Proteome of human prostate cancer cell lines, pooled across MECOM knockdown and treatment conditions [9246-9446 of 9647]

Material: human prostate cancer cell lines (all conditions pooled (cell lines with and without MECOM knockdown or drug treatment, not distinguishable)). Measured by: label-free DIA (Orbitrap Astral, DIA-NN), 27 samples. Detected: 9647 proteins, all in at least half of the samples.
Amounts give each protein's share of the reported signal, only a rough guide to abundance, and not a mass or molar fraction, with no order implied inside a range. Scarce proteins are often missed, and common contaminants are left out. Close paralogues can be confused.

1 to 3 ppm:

- ANKRD9
- BICRA
- CRYBG2
- DDIT3
- DIXDC1
- DMTF1
- ENTPD7
- HAGHL
- HOXC6
- IL10RB
- INPP5E
- KCNK1
- KIAA1958
- KLHL5
- KREMEN2
- MAFB
- MAN1C1
- NKX2-1
- PALB2
- PER3
- PIGL
- PJA1
- PLEKHG2
- PLPP1
- RUNX1
- SLIT3
- SMIM29
- STIMATE
- TCTN2
- THNSL2
- UTP14C
- VWA5A
- ZNF555
- ZNF749

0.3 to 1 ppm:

- ACCS
- ACVR2A
- ADAM22
- ADPRM
- AEN
- AK7
- ALDH1A3
- ANKH
- ANKRD10
- ANKRD26
- ANKS6
- ARHGAP28
- ATP2C2
- ATP6V1C2
- ATPSCKMT
- BACH2
- BBIP1
- BLNK
- C1orf216
- C2orf42
- CARD10
- CASP4
- CCDC112
- CCSAP
- CEP57L1
- CFD
- CLN8
- CPLANE2
- CREB3L1
- CREBZF
- CYTH3
- DYNLT2B
- E2F8
- EBF1
- EFCC1
- EFNA3
- EGR1
- ELFN2
- ESAM
- ETAA1
- FBXL14
- FDXACB1
- GALNT18
- GAS8
- GGT6
- GINM1
- GP1BB
- HAPSTR1
- HARBI1
- HBP1
- HDAC11
- HELQ
- HLA-E
- HYLS1
- IFT20
- IFT70B
- INTU
- ITPKA
- JAG2
- KDELR3
- KIAA1586
- KIF21B
- KRCC1
- KSR1
- LANCL3
- LATS2
- LONRF3
- MARK4
- MATN2
- MCPH1
- MFSD14B
- MGAT4A
- MGLL
- MKRN1
- MOSPD1
- MOSPD3
- MPPE1
- MROH6
- MXRA7
- NCKAP5L
- NEIL1
- NEIL3
- NPHP1
- NRSN2
- NXF2
- OCC1
- PDE7A
- PER2
- PHTF2
- PNPLA7
- POLQ
- PPP1R3F
- PPP2R3B
- PRDM4
- PRELID3A
- PRKCH
- PRMT2
- RELB
- RESF1
- RETREG1
- RFESD
- RFTN1
- RNFT2
- RTKN2
- RWDD2A
- S100A14
- SAMD11
- SATB2
- SEMA3G
- SETD9
- SGSM1
- SH3PXD2A
- SHFL
- SKIL
- SLC2A6
- SMAD9
- SMIM7
- SNAP25
- SOX8
- SPRING1
- SPSB3
- SRGAP3
- SSTR5
- STAMBPL1
- SUSD2
- SYT12
- TAF11
- TAPBPL
- TGDS
- TIGD1
- TMCO3
- TMEM141
- TMEM184B
- TMEM39B
- TMEM9B
- TNFRSF21
- TOX
- TOX3
- TP53INP1
- TRAF5
- TRAM2
- UBE3D
- UPK3BL1/UPK3BL2
- USP31
- WWC2
- ZBTB37
- ZC3H12C
- ZFPM1
- ZNF12
- ZNF142
- ZNF235
- ZNF254
- ZNF267
- ZNF286A
- ZNF398
- ZNF503
- ZNF551
- ZNF563
- ZNF711
- ZNF737
- ZNF772
- ZNF805
- ZNF839
- ZNF850
- ZNF852
- ZSCAN30
- ZSWIM3